**PDIA6 (Protein disulfide-isomerase A6) in Ovis aries**

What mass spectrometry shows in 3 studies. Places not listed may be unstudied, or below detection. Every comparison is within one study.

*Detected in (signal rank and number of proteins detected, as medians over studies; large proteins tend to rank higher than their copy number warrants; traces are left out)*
* liver — #180 of 4800 (1 study)
* lymphatic muscle cells — #130 of 770 (1 study)

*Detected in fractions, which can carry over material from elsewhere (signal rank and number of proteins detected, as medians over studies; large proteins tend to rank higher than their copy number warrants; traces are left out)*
* amniotic epithelial cells, culture medium — #250 of 2400 (1 study)
* amniotic epithelial cells, microvesicle-depleted culture medium — #450 of 2100 (1 study)